# Lavage fluid lipids one week after bleomycin versus saline in mice

Male C57BL/6 mice received intratracheal bleomycin or saline, and lavage fluid lipids were profiled one week later, during the inflammatory injury phase that precedes fibrosis.

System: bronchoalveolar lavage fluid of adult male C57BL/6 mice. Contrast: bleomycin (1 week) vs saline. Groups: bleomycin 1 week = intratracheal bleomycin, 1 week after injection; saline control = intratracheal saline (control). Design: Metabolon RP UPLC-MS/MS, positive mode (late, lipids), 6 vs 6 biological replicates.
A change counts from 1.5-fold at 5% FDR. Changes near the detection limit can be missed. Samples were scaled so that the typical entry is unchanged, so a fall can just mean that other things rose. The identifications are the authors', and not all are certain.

Of 76 compounds tested, 18 were higher and 1 lower in “bleomycin 1 week” than in “saline control”.

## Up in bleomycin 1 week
name	fold	consistent_replicates	q
CAR 20:4	7.9×	6/6	0.002
LPC 20:4 (tentative)	6.1×	6/6	0.002
CAR 18:2 (tentative)	4.2×	6/6	0.002
LPC 18:2	4×	6/6	0.002
CAR 18:1	3.9×	6/6	0.002
LPC 16:1 (tentative)	3.7×	6/6	0.002
CAR 16:1 (tentative)	3×	6/6	0.005
CAR 14:1 (tentative)	2.9×	6/6	0.002
LPC 18:1	2.6×	6/6	0.002
HexCer 18:1;O2/16:0	2.3×	6/6	0.002
LPC 16:0	2.3×	6/6	0.002
LPC 18:0	2.2×	6/6	0.003
SM 18:2;O2/16:0 or SM 18:1;O2/16:1 (tentative)	2.1×	6/6	0.002
Cer 42:3;O2 (tentative)	1.9×	6/6	0.005
CAR 16:0	1.8×	6/6	0.01
SM 18:0;O2/16:0 (tentative)	1.7×	6/6	0.03
PC 18:0/20:4	1.7×	6/6	0.007
Cer 18:0;O2/16:0	1.7×	6/6	0.02

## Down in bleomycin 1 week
compound	fold	consistent_replicates	q
Heme	6.1×	4/4	0.03

Lysophosphatidylcholines and long-chain acylcarnitines account for most of the increases, with the arachidonoyl species (CAR 20:4, LPC 20:4) rising most. Lysophospholipids arise when phospholipases cleave phospholipids, which is typical of inflamed airspaces. Two ceramides and a hexosylceramide are modestly higher.